Title: DUF948 domain-containing protein (CD630_00080), Clostridioides difficile

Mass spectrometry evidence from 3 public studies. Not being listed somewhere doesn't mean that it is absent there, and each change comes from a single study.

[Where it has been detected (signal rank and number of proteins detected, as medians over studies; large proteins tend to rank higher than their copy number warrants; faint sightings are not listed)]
• cultured cells — #760 of 1600 (3 studies, 690 to 920)
• cultured cells (Clostridioides difficile with Agathobacter rectalis) — #1100 of 1700 (1 study)

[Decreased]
• co-culture with Agathobacter rectalis vs mono-culture [Clostridioides difficile 630 grown anaerobically in mGAM medium]: 2.2× (n=4)